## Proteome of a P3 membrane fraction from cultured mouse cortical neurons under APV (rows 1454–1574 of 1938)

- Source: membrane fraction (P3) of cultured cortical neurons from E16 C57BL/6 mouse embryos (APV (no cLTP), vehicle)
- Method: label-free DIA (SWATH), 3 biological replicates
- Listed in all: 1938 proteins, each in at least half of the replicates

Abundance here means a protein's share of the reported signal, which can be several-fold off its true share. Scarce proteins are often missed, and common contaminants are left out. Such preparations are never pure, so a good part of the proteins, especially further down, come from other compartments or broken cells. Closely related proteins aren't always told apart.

{"Symbol": "Tmem35a", "Accession": "Q9D328", "Name": "Novel acetylcholine receptor chaperone", "Share (ppm)": 61, "Detected in": "3/3"}
{"Symbol": "Pld3", "Accession": "O35405", "Name": "5'-3' exonuclease PLD3", "Share (ppm)": 60, "Detected in": "3/3"}
{"Symbol": "Surf4", "Accession": "Q64310", "Name": "Surfeit locus protein 4", "Share (ppm)": 60, "Detected in": "3/3"}
{"Symbol": "Cpne4", "Accession": "Q8BLR2", "Name": "Copine-4", "Share (ppm)": 60, "Detected in": "3/3"}
{"Symbol": "Sacm1l", "Accession": "Q9EP69", "Name": "Phosphatidylinositol-3-phosphatase SAC1", "Share (ppm)": 60, "Detected in": "3/3"}
{"Symbol": "Rbmxl1", "Accession": "Q91VM5", "Name": "RNA binding motif protein, X-linked-like-1", "Share (ppm)": 60, "Detected in": "2/3"}
{"Symbol": "Rab1a", "Accession": "P62821", "Name": "Ras-related protein Rab-1A", "Share (ppm)": 60, "Detected in": "3/3"}
{"Symbol": "Vps18", "Accession": "Q8R307", "Name": "Vacuolar protein sorting-associated protein 18 homolog", "Share (ppm)": 60, "Detected in": "3/3"}
{"Symbol": "Fam98b", "Accession": "Q80VD1", "Name": "Protein FAM98B", "Share (ppm)": 60, "Detected in": "3/3"}
{"Symbol": "Adam23", "Accession": "Q9R1V7", "Name": "Disintegrin and metalloproteinase domain-containing protein 23", "Share (ppm)": 60, "Detected in": "3/3"}
{"Symbol": "Ppp1r21", "Accession": "Q3TDD9", "Name": "Protein phosphatase 1 regulatory subunit 21", "Share (ppm)": 60, "Detected in": "3/3"}
{"Symbol": "Commd5", "Accession": "Q8R395", "Name": "COMM domain-containing protein 5", "Share (ppm)": 59, "Detected in": "3/3"}
{"Symbol": "Acaa2", "Accession": "Q8BWT1", "Name": "3-ketoacyl-CoA thiolase, mitochondrial", "Share (ppm)": 59, "Detected in": "3/3"}
{"Symbol": "Gabrg2/Gabrg1", "Accession": "P22723", "Name": "Gamma-aminobutyric acid receptor subunit gamma-2", "Share (ppm)": 59, "Detected in": "2/3"}
{"Symbol": "Pigs", "Accession": "Q6PD26", "Name": "GPI-anchor transamidase component PIGS", "Share (ppm)": 59, "Detected in": "3/3"}
{"Symbol": "Tnr", "Accession": "Q8BYI9", "Name": "Tenascin-R", "Share (ppm)": 59, "Detected in": "3/3"}
{"Symbol": "Tsnax", "Accession": "Q9QZE7", "Name": "Translin-associated protein X", "Share (ppm)": 59, "Detected in": "2/3"}
{"Symbol": "Trappc8", "Accession": "A0A286YCX6", "Name": "Trafficking protein particle complex 8", "Share (ppm)": 59, "Detected in": "3/3"}
{"Symbol": "Fermt2", "Accession": "Q8CIB5", "Name": "Fermitin family homolog 2", "Share (ppm)": 59, "Detected in": "3/3"}
{"Symbol": "Ttl", "Accession": "P38585", "Name": "Tubulin--tyrosine ligase", "Share (ppm)": 59, "Detected in": "3/3"}
{"Symbol": "Ctsb", "Accession": "P10605", "Name": "Cathepsin B", "Share (ppm)": 59, "Detected in": "3/3"}
{"Symbol": "Cpne6", "Accession": "Q9Z140", "Name": "Copine-6", "Share (ppm)": 58, "Detected in": "3/3"}
{"Symbol": "Vamp7", "Accession": "P70280", "Name": "Vesicle-associated membrane protein 7", "Share (ppm)": 58, "Detected in": "3/3"}
{"Symbol": "Prkcb", "Accession": "P68404", "Name": "Protein kinase C beta type", "Share (ppm)": 58, "Detected in": "3/3"}
{"Symbol": "Ap3b1", "Accession": "Q9Z1T1", "Name": "AP-3 complex subunit beta-1", "Share (ppm)": 58, "Detected in": "3/3"}
{"Symbol": "Rab3b", "Accession": "Q9CZT8", "Name": "Ras-related protein Rab-3B", "Share (ppm)": 58, "Detected in": "3/3"}
{"Symbol": "Dynlt3", "Accession": "P56387", "Name": "Dynein light chain Tctex-type 3", "Share (ppm)": 58, "Detected in": "3/3"}
{"Symbol": "Acadvl", "Accession": "P50544", "Name": "Very long-chain specific acyl-CoA dehydrogenase, mitochondrial", "Share (ppm)": 58, "Detected in": "3/3"}
{"Symbol": "Sf3b1", "Accession": "Q99NB9", "Name": "Splicing factor 3B subunit 1", "Share (ppm)": 58, "Detected in": "3/3"}
{"Symbol": "Alad", "Accession": "P10518", "Name": "Delta-aminolevulinic acid dehydratase", "Share (ppm)": 58, "Detected in": "3/3"}
{"Symbol": "Sugt1", "Accession": "Q9CX34", "Name": "Protein SGT1 homolog", "Share (ppm)": 58, "Detected in": "3/3"}
{"Symbol": "Ube2o", "Accession": "Q6ZPJ3", "Name": "(E3-independent) E2 ubiquitin-conjugating enzyme UBE2O", "Share (ppm)": 58, "Detected in": "3/3"}
{"Symbol": "Dhx30", "Accession": "Q99PU8", "Name": "ATP-dependent RNA helicase DHX30", "Share (ppm)": 58, "Detected in": "3/3"}
{"Symbol": "Sorcs2", "Accession": "Q9EPR5", "Name": "VPS10 domain-containing receptor SorCS2", "Share (ppm)": 57, "Detected in": "3/3"}
{"Symbol": "Dmd", "Accession": "P11531", "Name": "Dystrophin", "Share (ppm)": 57, "Detected in": "3/3"}
{"Symbol": "Rbm25", "Accession": "B2RY56", "Name": "RNA-binding protein 25", "Share (ppm)": 57, "Detected in": "3/3"}
{"Symbol": "Exoc4", "Accession": "O35382", "Name": "Exocyst complex component 4", "Share (ppm)": 57, "Detected in": "3/3"}
{"Symbol": "Tmt1a", "Accession": "Q8C6B0", "Name": "Methyltransferase like 7A1", "Share (ppm)": 57, "Detected in": "3/3"}
{"Symbol": "Pgap1", "Accession": "Q3UUQ7", "Name": "GPI inositol-deacylase", "Share (ppm)": 57, "Detected in": "3/3"}
{"Symbol": "Ppp2r5b", "Accession": "Q6PD28", "Name": "Serine/threonine-protein phosphatase 2A 56 kDa regulatory subunit beta isoform", "Share (ppm)": 57, "Detected in": "2/3"}
{"Symbol": "Rab2a", "Accession": "P53994", "Name": "Ras-related protein Rab-2A", "Share (ppm)": 57, "Detected in": "3/3"}
{"Symbol": "Pfas", "Accession": "Q5SUR0", "Name": "Phosphoribosylformylglycinamidine synthase", "Share (ppm)": 57, "Detected in": "3/3"}
{"Symbol": "Tpbg", "Accession": "Q9Z0L0", "Name": "Trophoblast glycoprotein", "Share (ppm)": 57, "Detected in": "3/3"}
{"Symbol": "Nt5c2", "Accession": "Q3V1L4", "Name": "Cytosolic purine 5'-nucleotidase", "Share (ppm)": 57, "Detected in": "3/3"}
{"Symbol": "Purg", "Accession": "Q8R4E6", "Name": "Purine-rich element-binding protein gamma", "Share (ppm)": 56, "Detected in": "3/3"}
{"Symbol": "Smap2", "Accession": "Q7TN29", "Name": "Stromal membrane-associated protein 2", "Share (ppm)": 56, "Detected in": "3/3"}
{"Symbol": "Adgrl2", "Accession": "Q8JZZ7", "Name": "Adhesion G protein-coupled receptor L2", "Share (ppm)": 56, "Detected in": "2/3"}
{"Symbol": "Cept1", "Accession": "Q8BGS7", "Name": "Choline/ethanolaminephosphotransferase 1", "Share (ppm)": 56, "Detected in": "2/3"}
{"Symbol": "Baiap2", "Accession": "Q8BKX1", "Name": "BAR/IMD domain-containing adapter protein 2", "Share (ppm)": 56, "Detected in": "3/3"}
{"Symbol": "Tmem43", "Accession": "Q9DBS1", "Name": "Transmembrane protein 43", "Share (ppm)": 56, "Detected in": "3/3"}
{"Symbol": "Fubp3", "Accession": "A2AJ72", "Name": "Far upstream element (FUSE) binding protein 3", "Share (ppm)": 56, "Detected in": "3/3"}
{"Symbol": "Ubxn6", "Accession": "Q99PL6", "Name": "UBX domain-containing protein 6", "Share (ppm)": 56, "Detected in": "3/3"}
{"Symbol": "Hsd17b11", "Accession": "Q9EQ06", "Name": "Estradiol 17-beta-dehydrogenase 11", "Share (ppm)": 56, "Detected in": "3/3"}
{"Symbol": "Park7", "Accession": "Q99LX0", "Name": "Parkinson disease protein 7 homolog", "Share (ppm)": 56, "Detected in": "3/3"}
{"Symbol": "Mvk", "Accession": "Q9R008", "Name": "Mevalonate kinase", "Share (ppm)": 56, "Detected in": "3/3"}
{"Symbol": "Pomgnt2", "Accession": "Q8BW41", "Name": "Protein O-linked-mannose beta-1,4-N-acetylglucosaminyltransferase 2", "Share (ppm)": 56, "Detected in": "3/3"}
{"Symbol": "Ddhd1", "Accession": "Q80YA3", "Name": "Phospholipase DDHD1", "Share (ppm)": 56, "Detected in": "3/3"}
{"Symbol": "Osbpl9", "Accession": "A2A8Z1", "Name": "Oxysterol-binding protein-related protein 9", "Share (ppm)": 56, "Detected in": "2/3"}
{"Symbol": "Kdelr1", "Accession": "Q99JH8", "Name": "ER lumen protein-retaining receptor 1", "Share (ppm)": 56, "Detected in": "3/3"}
{"Symbol": "Ap3m1", "Accession": "Q9JKC8", "Name": "AP-3 complex subunit mu-1", "Share (ppm)": 55, "Detected in": "3/3"}
{"Symbol": "Atl3", "Accession": "Q91YH5", "Name": "Atlastin-3", "Share (ppm)": 55, "Detected in": "3/3"}
{"Symbol": "Fam171a2", "Accession": "A2A699", "Name": "Protein FAM171A2", "Share (ppm)": 55, "Detected in": "3/3"}
{"Symbol": "Pde2a", "Accession": "Q922S4", "Name": "cGMP-dependent 3',5'-cyclic phosphodiesterase", "Share (ppm)": 55, "Detected in": "3/3"}
{"Symbol": "Uba3", "Accession": "Q8C878", "Name": "NEDD8-activating enzyme E1 catalytic subunit", "Share (ppm)": 55, "Detected in": "3/3"}
{"Symbol": "Stub1", "Accession": "Q9WUD1", "Name": "E3 ubiquitin-protein ligase CHIP", "Share (ppm)": 55, "Detected in": "3/3"}
{"Symbol": "Igsf21", "Accession": "Q7TNR6", "Name": "Immunoglobulin superfamily member 21", "Share (ppm)": 55, "Detected in": "3/3"}
{"Symbol": "Herc1", "Accession": "E9PZP8", "Name": "HECT-type E3 ubiquitin transferase", "Share (ppm)": 55, "Detected in": "2/3"}
{"Symbol": "Chid1", "Accession": "Q922Q9", "Name": "Chitinase domain-containing protein 1", "Share (ppm)": 55, "Detected in": "2/3"}
{"Symbol": "Cdc42bpb", "Accession": "Q7TT50", "Name": "Serine/threonine-protein kinase MRCK beta", "Share (ppm)": 55, "Detected in": "3/3"}
{"Symbol": "Rheb", "Accession": "Q921J2", "Name": "GTP-binding protein Rheb", "Share (ppm)": 54, "Detected in": "2/3"}
{"Symbol": "Nfasc", "Accession": "Q810U3", "Name": "Neurofascin", "Share (ppm)": 54, "Detected in": "3/3"}
{"Symbol": "Ak5", "Accession": "Q920P5", "Name": "Adenylate kinase isoenzyme 5", "Share (ppm)": 54, "Detected in": "3/3"}
{"Symbol": "Eif1ax", "Accession": "Q8BMJ3", "Name": "Eukaryotic translation initiation factor 1A, X-chromosomal", "Share (ppm)": 54, "Detected in": "2/3"}
{"Symbol": "Kctd12", "Accession": "Q6WVG3", "Name": "BTB/POZ domain-containing protein KCTD12", "Share (ppm)": 54, "Detected in": "3/3"}
{"Symbol": "Rap2b", "Accession": "P61226", "Name": "Ras-related protein Rap-2b", "Share (ppm)": 54, "Detected in": "3/3"}
{"Symbol": "Cd44", "Accession": "P15379", "Name": "CD44 antigen", "Share (ppm)": 54, "Detected in": "3/3"}
{"Symbol": "Dgkb", "Accession": "Q6NS52", "Name": "Diacylglycerol kinase beta", "Share (ppm)": 54, "Detected in": "3/3"}
{"Symbol": "Prkar1b", "Accession": "P12849", "Name": "cAMP-dependent protein kinase type I-beta regulatory subunit", "Share (ppm)": 54, "Detected in": "2/3"}
{"Symbol": "Snrpd2", "Accession": "P62317", "Name": "Small nuclear ribonucleoprotein Sm D2", "Share (ppm)": 54, "Detected in": "3/3"}
{"Symbol": "Clcn6", "Accession": "O35454", "Name": "H(+)/Cl(-) exchange transporter 6", "Share (ppm)": 54, "Detected in": "3/3"}
{"Symbol": "Sqstm1", "Accession": "Q64337", "Name": "Sequestosome-1", "Share (ppm)": 53, "Detected in": "3/3"}
{"Symbol": "Dnaja1", "Accession": "P63037", "Name": "DnaJ homolog subfamily A member 1", "Share (ppm)": 53, "Detected in": "3/3"}
{"Symbol": "Cyria", "Accession": "Q8BHZ0", "Name": "CYFIP-related Rac1 interactor A", "Share (ppm)": 53, "Detected in": "3/3"}
{"Symbol": "Ndufa13", "Accession": "Q9ERS2", "Name": "NADH dehydrogenase [ubiquinone] 1 alpha subcomplex subunit 13", "Share (ppm)": 53, "Detected in": "2/3"}
{"Symbol": "Pak3", "Accession": "Q61036", "Name": "Serine/threonine-protein kinase PAK 3", "Share (ppm)": 53, "Detected in": "2/3"}
{"Symbol": "Plxnb1", "Accession": "Q8CJH3", "Name": "Plexin-B1", "Share (ppm)": 53, "Detected in": "3/3"}
{"Symbol": "Plxna2", "Accession": "P70207", "Name": "Plexin-A2", "Share (ppm)": 53, "Detected in": "3/3"}
{"Symbol": "Abcb6", "Accession": "Q9DC29", "Name": "ATP-binding cassette sub-family B member 6", "Share (ppm)": 52, "Detected in": "2/3"}
{"Symbol": "Snca", "Accession": "O55042", "Name": "Alpha-synuclein", "Share (ppm)": 52, "Detected in": "3/3"}
{"Symbol": "Cep170", "Accession": "Q6A065", "Name": "Centrosomal protein of 170 kDa", "Share (ppm)": 52, "Detected in": "3/3"}
{"Symbol": "Usp10", "Accession": "P52479", "Name": "Ubiquitin carboxyl-terminal hydrolase 10", "Share (ppm)": 52, "Detected in": "3/3"}
{"Symbol": "Tagln2", "Accession": "Q9WVA4", "Name": "Transgelin-2", "Share (ppm)": 52, "Detected in": "3/3"}
{"Symbol": "Dnajc7", "Accession": "Q9QYI3", "Name": "DnaJ homolog subfamily C member 7", "Share (ppm)": 52, "Detected in": "3/3"}
{"Symbol": "Srcin1", "Accession": "Q9QWI6", "Name": "SRC kinase signaling inhibitor 1", "Share (ppm)": 52, "Detected in": "3/3"}
{"Symbol": "Sf3a1", "Accession": "Q8K4Z5", "Name": "Splicing factor 3A subunit 1", "Share (ppm)": 52, "Detected in": "3/3"}
{"Symbol": "Vps52", "Accession": "Q8C754", "Name": "Vacuolar protein sorting-associated protein 52 homolog", "Share (ppm)": 52, "Detected in": "3/3"}
{"Symbol": "Ppp6r1/Ppp6r3", "Accession": "Q7TSI3", "Name": "Serine/threonine-protein phosphatase 6 regulatory subunit 1", "Share (ppm)": 52, "Detected in": "2/3"}
{"Symbol": "Metap2", "Accession": "O08663", "Name": "Methionine aminopeptidase 2", "Share (ppm)": 52, "Detected in": "2/3"}
{"Symbol": "Stxbp5", "Accession": "Q8K400", "Name": "Syntaxin-binding protein 5", "Share (ppm)": 52, "Detected in": "3/3"}
{"Symbol": "Itga1", "Accession": "Q3V3R4", "Name": "Integrin alpha-1", "Share (ppm)": 52, "Detected in": "3/3"}
{"Symbol": "Oplah", "Accession": "Q8K010", "Name": "5-oxoprolinase", "Share (ppm)": 52, "Detected in": "3/3"}
{"Symbol": "Esd", "Accession": "Q9R0P3", "Name": "S-formylglutathione hydrolase", "Share (ppm)": 52, "Detected in": "2/3"}
{"Symbol": "Cx3cl1", "Accession": "O35188", "Name": "Fractalkine", "Share (ppm)": 52, "Detected in": "3/3"}
{"Symbol": "Sirt2", "Accession": "Q8VDQ8", "Name": "NAD-dependent protein deacetylase sirtuin-2", "Share (ppm)": 51, "Detected in": "3/3"}
{"Symbol": "Sdha", "Accession": "Q8K2B3", "Name": "Succinate dehydrogenase [ubiquinone] flavoprotein subunit, mitochondrial", "Share (ppm)": 51, "Detected in": "3/3"}
{"Symbol": "Synrg", "Accession": "Q5SV85", "Name": "Synergin gamma", "Share (ppm)": 51, "Detected in": "3/3"}
{"Symbol": "Tars3", "Accession": "Q8BLY2", "Name": "Threonine--tRNA ligase 2, cytoplasmic", "Share (ppm)": 51, "Detected in": "3/3"}
{"Symbol": "Gnpda1", "Accession": "O88958", "Name": "Glucosamine-6-phosphate deaminase 1", "Share (ppm)": 51, "Detected in": "3/3"}
{"Symbol": "Rab12", "Accession": "P35283", "Name": "Ras-related protein Rab-12", "Share (ppm)": 51, "Detected in": "3/3"}
{"Symbol": "Napa", "Accession": "Q9DB05", "Name": "Alpha-soluble NSF attachment protein", "Share (ppm)": 51, "Detected in": "3/3"}
{"Symbol": "Pik3c3", "Accession": "Q6PF93", "Name": "Phosphatidylinositol 3-kinase catalytic subunit type 3", "Share (ppm)": 51, "Detected in": "2/3"}
{"Symbol": "Elp4", "Accession": "Q9ER73", "Name": "Elongator complex protein 4", "Share (ppm)": 50, "Detected in": "3/3"}
{"Symbol": "Trim46", "Accession": "Q7TNM2", "Name": "Tripartite motif-containing protein 46", "Share (ppm)": 50, "Detected in": "3/3"}
{"Symbol": "Esrrb", "Accession": "Q61539", "Name": "Steroid hormone receptor ERR2", "Share (ppm)": 50, "Detected in": "2/3"}
{"Symbol": "Kif21b", "Accession": "Q9QXL1", "Name": "Kinesin-like protein KIF21B", "Share (ppm)": 50, "Detected in": "2/3"}
{"Symbol": "Trappc9", "Accession": "Q3U0M1", "Name": "Trafficking protein particle complex subunit 9", "Share (ppm)": 50, "Detected in": "3/3"}
{"Symbol": "Psph", "Accession": "Q99LS3", "Name": "Phosphoserine phosphatase", "Share (ppm)": 50, "Detected in": "3/3"}
{"Symbol": "Tnks1bp1", "Accession": "P58871", "Name": "182 kDa tankyrase-1-binding protein", "Share (ppm)": 50, "Detected in": "2/3"}
{"Symbol": "Cmtm6", "Accession": "Q9CZ69", "Name": "CKLF-like MARVEL transmembrane domain-containing protein 6", "Share (ppm)": 49, "Detected in": "3/3"}
{"Symbol": "Gpc2", "Accession": "Q8BKV1", "Name": "Glypican-2", "Share (ppm)": 49, "Detected in": "2/3"}
{"Symbol": "Atrn", "Accession": "Q9WU60", "Name": "Attractin", "Share (ppm)": 49, "Detected in": "2/3"}